# Protein content of the third instar larval fat body in Drosophila melanogaster (tamas control line) (rows 1–263 of 4209)

Fat bodies were dissected from third instar fruit fly larvae of a control line. In this line the native tamas gene, which encodes the mitochondrial DNA polymerase POLγ, was replaced by a wild-type copy inserted at the same site. The insect fat body combines roles of the vertebrate liver and adipose tissue: it stores lipid and glycogen, and it makes and secretes hemolymph proteins.

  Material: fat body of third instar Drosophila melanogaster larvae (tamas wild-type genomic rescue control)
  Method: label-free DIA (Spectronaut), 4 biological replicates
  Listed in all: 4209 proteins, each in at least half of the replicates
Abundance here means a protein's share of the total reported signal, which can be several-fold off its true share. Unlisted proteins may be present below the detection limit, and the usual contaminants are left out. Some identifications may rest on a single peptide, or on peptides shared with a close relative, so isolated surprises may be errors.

gene	description	abundance (%)
Fbp1	Fat-body protein 1	4.7
Lsp1gamma	Larval serum protein 1 gamma chain	3.5
Lsp1alpha	Larval serum protein 1 alpha chain	2.5
Fbp2	Fat body protein 2	2.5
Ama	Protein amalgam	2.3
Lsp1beta	Larval serum protein 1 beta chain	2.3
Adh	Alcohol dehydrogenase	2.2
AANATL7	Arylalkylamine N-acetyltransferase-like 7, isoform A	2
eEF1alpha1	Elongation factor 1-alpha 1	1.9
Pdi	Protein disulfide-isomerase	1.7
Gapdh1	Glyceraldehyde-3-phosphate dehydrogenase 1	1.4
Dmel\CG5597	GH04238p	1.4
Ald1	Fructose-bisphosphate aldolase	1.3
regucalcin	Regucalcin homologue	1.1
Dmel\CG31075	Uncharacterized protein, isoform A	0.74
FASN1	3-oxoacyl-[acyl-carrier-protein] reductase	0.73
fabp	Fatty acid binding protein, isoform B	0.69
ATPsynbeta	ATP synthase subunit beta, mitochondrial	0.65
Pgd	6-phosphogluconate dehydrogenase, decarboxylating	0.62
Gapdh2	Glyceraldehyde-3-phosphate dehydrogenase 2	0.56
blw	ATP synthase subunit alpha, mitochondrial	0.52
sesB	ADP,ATP carrier protein	0.47
Eno	Enolase	0.46
eEF2	Eukaryotic translation elongation factor 2	0.45
Cat	Catalase	0.44
Hsc70-4	Heat shock 70 kDa protein cognate 4	0.43
Idh	Isocitrate dehydrogenase	0.41
Dmel\CG2233	GH20802p	0.4
Had2	Beta hydroxy acid dehydrogenase 2	0.39
CG31115	Purine nucleoside phosphorylase	0.36
ATPCL	ATP-citrate synthase	0.36
Aldh	Aldehyde dehydrogenase	0.36
RpS4	Small ribosomal subunit protein eS4	0.35
Hsc70-3	Endoplasmic reticulum chaperone BiP	0.34
Ar1	Aldo-keto reductase 1B	0.34
Dmel\CG7322	RH57257p	0.33
Shmt	Serine hydroxymethyltransferase	0.33
RpLP0	Large ribosomal subunit protein uL10	0.32
Echs1	Enoyl-CoA hydratase, short chain 1, isoform A	0.31
Hsp83	Heat shock protein 83	0.31
Mdh1	Malate dehydrogenase	0.31
scu	3-hydroxyacyl-CoA dehydrogenase type-2	0.31
His2A	Histone H2A	0.3
E3	Dihydrolipoyl dehydrogenase	0.29
Dmel\CG2852	Peptidyl-prolyl cis-trans isomerase	0.29
Tkt	transketolase	0.29
RpS30	40S ribosomal protein S30	0.29
Gpdh1	Glycerol-3-phosphate dehydrogenase [NAD(+)], cytoplasmic	0.28
Hsp60A	Heat shock protein 60A	0.28
awd	Nucleoside diphosphate kinase	0.28
Lsd-1	Lipid storage droplets surface-binding protein 1	0.28
Pyk	Pyruvate kinase	0.27
RpL4	Large ribosomal subunit protein uL4	0.27
RpL13	Large ribosomal subunit protein eL13	0.27
Sord2	Sorbitol dehydrogenase	0.26
Irp-1A	Citrate hydro-lyase	0.26
Act87E	Actin-87E	0.26
RpS9	Small ribosomal subunit protein uS4	0.26
RpL12	60S ribosomal protein L12	0.25
RpS25	Small ribosomal subunit protein eS25	0.24
ERp60	Protein disulfide-isomerase	0.24
RpL14	Large ribosomal subunit protein eL14	0.24
pug	C-1-tetrahydrofolate synthase, cytoplasmic	0.24
Irp-1B	Citrate hydro-lyase	0.24
Mtp	Microsomal triacylglycerol transfer protein	0.23
Dmel\CG5958	MIP26555p1	0.23
RpL22	Large ribosomal subunit protein eL22	0.23
Cyp4s3	Probable cytochrome P450 4s3	0.23
betaTub56D	Tubulin beta-1 chain	0.22
Nplp2	Neuropeptide-like 2	0.22
ACC	Acetyl-CoA carboxylase	0.22
porin	Voltage-dependent anion-selective channel	0.22
GstD1	Glutathione S-transferase D1	0.21
RpS3	Small ribosomal subunit protein uS3	0.21
Pglym78	Phosphoglycerate mutase	0.21
smp-30	Regucalcin	0.21
BEST:GH11240	5-aminoimidazole-4-carboxamide ribonucleotide formyltransferase	0.21
Dmel\CG5793	oxaloacetate tautomerase	0.21
ATPsyngamma	ATP synthase subunit gamma, mitochondrial	0.2
Calr	Calreticulin	0.2
UK114	RutC family protein UK114	0.2
Gp93	Heat shock protein 83	0.2
Tudor-SN	Staphylococcal nuclease domain-containing protein 1	0.2
Dmel\CG11267	10 kDa heat shock protein, mitochondrial	0.19
Had1	Beta hydroxy acid dehydrogenase 1, isoform A	0.19
CG17896	Probable methylmalonate-semialdehyde/malonate-semialdehyde dehydrogenase [acylating], mitochondrial	0.19
Msr-110	EN protein binding protein	0.18
Tps1	BcDNA.GH08860	0.18
Ar5	LD24679p	0.18
Mpcp2	Phosphate carrier protein, mitochondrial	0.18
Mgstl	Glutathione transferase	0.17
RpS15Aa	Small ribosomal subunit protein uS8A	0.17
Dmel\CG9021	LP05310p	0.17
RpS27A	Ubiquitin-ribosomal protein eS31 fusion protein	0.17
RpL7A	Large ribosomal subunit protein eL8	0.17
Acaa	HL08109p	0.17
Vha68-2	V-type proton ATPase catalytic subunit A isoform 2	0.17
Cyp1	Peptidyl-prolyl cis-trans isomerase	0.17
RpL26	GEO07453p1	0.17
RpL8	Large ribosomal subunit protein uL2	0.17
RpS10b	Small ribosomal subunit protein eS10B	0.16
Gdh	Glutamate dehydrogenase, mitochondrial	0.16
RpS2	Small ribosomal subunit protein uS5	0.16
ATPsynCF6	ATP synthase-coupling factor 6, mitochondrial	0.16
ETFB	Electron transfer flavoprotein subunit beta	0.16
RpLP2	Large ribosomal subunit protein P2	0.16
glob1	GEO09476p1	0.16
FASN2	3-oxoacyl-[acyl-carrier-protein] reductase	0.16
Got2	Aspartate aminotransferase	0.16
GstE12	Glutathione S transferase E12, isoform A	0.16
Ar3	BcDNA.GH10614	0.15
Acbp2	Acyl-CoA-binding protein homolog	0.15
RpLP1	Large ribosomal subunit protein P1	0.15
alphaTub85E	Tubulin alpha-2 chain	0.15
Obp99b	General odorant-binding protein 99b	0.15
alphaTub84B/alphaTub84D	Tubulin alpha-1 chain	0.15
Rack1	Small ribosomal subunit protein RACK1	0.15
GH07925p	Short/branched chain specific acyl-CoA dehydrogenase, mitochondrial	0.15
Dmel\CG12171	RE01652p	0.15
Dmel\CG8665	10-formyltetrahydrofolate dehydrogenase	0.15
Ahcy	Adenosylhomocysteinase	0.15
PCB	Pyruvate carboxylase	0.15
Oat	Ornithine aminotransferase, mitochondrial	0.15
RpL39	Large ribosomal subunit protein eL39	0.14
Cyt-c-p	Cytochrome c-2	0.14
RpL5	Large ribosomal subunit protein uL18	0.14
RpL10Ab	Large ribosomal subunit protein uL1	0.14
RpL35A	60S ribosomal protein L35a	0.14
RpS3A	Small ribosomal subunit protein eS1	0.14
mt:CoII	Cytochrome c oxidase subunit 2	0.14
RpS13	Small ribosomal subunit protein uS15	0.14
RpL38	Large ribosomal subunit protein eL38	0.14
Dmel\CG11151	GEO07753p1	0.14
Cdep	Moesin/ezrin/radixin homolog 1	0.13
RpL27	60S ribosomal protein L27	0.13
RpS29	Small ribosomal subunit protein uS14	0.13
eEF5	Eukaryotic translation initiation factor 5A	0.13
Taldo	Probable transaldolase	0.13
Acat1	Acetyl-CoA acetyltransferase 1, isoform A	0.13
muc	Dihydrolipoamide acetyltransferase component of pyruvate dehydrogenase complex	0.13
RpS14a/RpS14b	Small ribosomal subunit protein uS11A	0.13
Aldh7A1	Aldehyde dehydrogenase (NAD(+))	0.13
fbp	Fructose-bisphosphatase	0.13
RpL10	Large ribosomal subunit protein uL16	0.13
Pgk	Phosphoglycerate kinase	0.13
Cs1	Probable citrate synthase, mitochondrial	0.12
Dmel\CG10527	Farnesoic acid O-methyl transferase domain-containing protein	0.12
RpS11	Small ribosomal subunit protein uS17	0.12
Dmel\CG1236	Glyoxylate reductase/hydroxypyruvate reductase	0.12
Hsp60C	60 kDa heat shock protein homolog 2, mitochondrial	0.12
AnxB9	Annexin B9	0.12
eEF1beta	Probable elongation factor 1-beta	0.12
RpL31	Large ribosomal subunit protein eL31	0.12
anon-WO0153538.36	Acetyl-CoA deacylase	0.12
Tpi	Triosephosphate isomerase	0.12
RpS7	Small ribosomal subunit protein eS7	0.12
su(r)	Dihydropyrimidine dehydrogenase	0.12
lost	LD30155p	0.12
Dp1	Dodeca-satellite-binding protein 1, isoform A	0.12
Got1	Aspartate transaminase	0.12
Fer2LCH	Ferritin light chain	0.12
14-3-3epsilon	14-3-3 protein epsilon	0.12
RpL7	Large ribosomal subunit protein uL30	0.11
TER94	Transitional endoplasmic reticulum ATPase TER94	0.11
RpS19a	Small ribosomal subunit protein eS19A	0.11
Hsp23	Heat shock protein 23	0.11
Prx2	Peroxiredoxin 2	0.11
RpL19	Large ribosomal subunit protein eL19	0.11
eIF4A	Eukaryotic initiation factor 4A	0.11
eEF1delta	Probable elongation factor 1-delta	0.11
Cyt-b5	Cytochrome b5	0.1
UQCR-C2	AT02348p	0.1
Eglp4	Entomoglyceroporin 4, isoform F	0.1
ATPsyndelta	ATP synthase, delta subunit, isoform A	0.1
UGP	UTP--glucose-1-phosphate uridylyltransferase	0.1
PHGPx	Glutathione peroxidase	0.1
Lsd-2	Lipid storage droplets surface-binding protein 2	0.1
Cyp6g1	Cytochrome P450 6g1	0.1
COX5B	Cytochrome c oxidase subunit 5B, isoform A	0.1
14-3-3zeta	14-3-3 protein zeta	0.1
Ak2	Adenylate kinase 2	0.1
Prx3	Thioredoxin-dependent peroxide reductase, mitochondrial	0.1
Men	Malic enzyme	0.1
Reg-2	Rhythmically expressed gene 2 protein	0.099
Mtpbeta	acetyl-CoA C-acyltransferase	0.099
RpL3	Large ribosomal subunit protein uL3	0.099
Fkbp12	Peptidyl-prolyl cis-trans isomerase Fkbp12	0.099
Tmem214	AT01533p	0.099
Paics	Bifunctional phosphoribosylaminoimidazole carboxylase/phosphoribosylaminoimidazole succinocarboxamide synthetase	0.098
RpL15	Large ribosomal subunit protein eL15	0.098
GstD7	Glutathione S-transferase D7	0.097
Pdhb	Pyruvate dehydrogenase E1 component subunit beta, mitochondrial	0.097
RpL27A	Large ribosomal subunit protein uL15	0.097
Sod1	Superoxide dismutase [Cu-Zn]	0.096
Scot	Succinyl-CoA:3-ketoacid-coenzyme A transferase, mitochondrial	0.095
COX5A	Cytochrome c oxidase subunit 5A, mitochondrial	0.095
Dmel\CG3999	Glycine cleavage system P protein	0.094
BcDNA:RE33866	ATP synthase F1 subunit epsilon	0.094
Mdh2	Malate dehydrogenase	0.094
Dmel\CG30069	SAXO downstream of blistered	0.093
sta	Small ribosomal subunit protein uS2	0.092
dHspB8	LD37169p	0.091
Aralar	Electrogenic aspartate/glutamate antiporter Aralar, mitochondrial	0.09
Agxt	Alanine--glyoxylate aminotransferase	0.089
bic	Transcription factor BTF3	0.089
Pfas	Phosphoribosylformylglycinamidine synthase	0.088
L2HGDH	L-2-hydroxyglutarate dehydrogenase, mitochondrial	0.088
Argl	Argininosuccinate lyase, isoform B	0.087
Fdh	Alcohol dehydrogenase class-3	0.087
Pgi	Glucose-6-phosphate isomerase	0.087
RpL13A	Large ribosomal subunit protein uL13	0.087
Glyp	Glycogen phosphorylase	0.087
P5CS	Delta-1-pyrroline-5-carboxylate synthase	0.086
Act42A	Actin-42A	0.086
Trx2	Thioredoxin-2	0.085
Tapdelta	Signal sequence receptor subunit delta	0.085
ATPsynD	ATP synthase subunit d, mitochondrial	0.085
RpL30	60S ribosomal protein L30	0.084
sea	Citrate transport protein	0.084
Mtpalpha	Enoyl-CoA hydratase	0.084
cg7461	Very long-chain specific acyl-CoA dehydrogenase, mitochondrial	0.083
Hn	Protein henna	0.083
Ran	GTP-binding nuclear protein Ran	0.083
Dmel\CG2065	NADP-retinol dehydrogenase	0.082
Sar1	small monomeric GTPase	0.082
RpS8	Small ribosomal subunit protein eS8	0.081
Cyp6w1	Probable cytochrome P450 6w1	0.08
RpL18	Large ribosomal subunit protein eL18	0.08
BoYb	Putative ATP-dependent RNA helicase BoYb	0.08
Sap-r	Saposin-related, isoform B	0.08
GstS1	Glutathione S-transferase S1	0.079
Gdi	Rab GDP dissociation inhibitor	0.079
RpL6	60S ribosomal protein L6	0.079
alpha-Est7	Carboxylic ester hydrolase	0.078
apolpp	Apolipophorins	0.078
Chd64	Transgelin	0.077
RpL11	Large ribosomal subunit protein uL5	0.077
piwi	Protein piwi	0.077
Rtnl1	Reticulon-like protein	0.077
ATPsynF	Putative ATP synthase subunit f, mitochondrial	0.077
Dmel\CG6178	Luciferin 4-monooxygenase	0.076
RpS26	Small ribosomal subunit protein eS26	0.076
UQCR-C1	Mitochondrial-processing peptidase subunit beta	0.076
ScpX	Acetyl-CoA C-myristoyltransferase	0.075
eEF1gamma	Elongation factor 1-gamma	0.075
RpS16	Small ribosomal subunit protein uS9	0.075
RpL23A	FI01658p	0.073
eRF3	Eukaryotic translation release factor 3, isoform A	0.073
Hsdl2	Hydroxysteroid dehydrogenase-like protein 2	0.073
Sccpdh2	RH49330p	0.072
RpS18	Small ribosomal subunit protein uS13	0.072
RpL23	Large ribosomal subunit protein uL14	0.071
pAbp	Polyadenylate-binding protein	0.071
Vha55	V-type proton ATPase subunit B	0.071
Idgf4	Chitinase-like protein Idgf4	0.071
SpdS	Spermidine synthase, isoform A	0.07
His2B	Histone H2B	0.07
Sec61alpha	DSec61alpha	0.07
AcCoAS	Acetyl-coenzyme A synthetase	0.069
Nurf-38	Inorganic diphosphatase	0.069
RpS17	Small ribosomal subunit protein eS17	0.068
cype	Cyclope, isoform A	0.068
His4	Histone H4	0.068

The top ranks are held by Fbp1, Fbp2 and the three chains of the storage protein Lsp1, all abundant in the late larval fat body. Alcohol dehydrogenase, glycolytic enzymes and lipogenic enzymes such as FASN1 and ATP-citrate synthase also rank high, in keeping with the tissue's metabolic role.